# Salmo salar LOC106584895, Histone H2A [A0A1S3PEG9]

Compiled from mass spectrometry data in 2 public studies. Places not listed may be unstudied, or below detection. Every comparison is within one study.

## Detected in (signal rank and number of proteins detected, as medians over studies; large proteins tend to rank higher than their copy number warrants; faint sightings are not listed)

- pituitary gland  rank 85 of 9400 (1 study)
- cerebellum  rank 290 of 9300 (1 study)
- telencephalon  rank 390 of 9700 (1 study)
- medulla oblongata  rank 590 of 9100 (1 study)
- optic tectum  rank 600 of 9400 (1 study)
- foodcrust  rank 130 of 190 (1 study)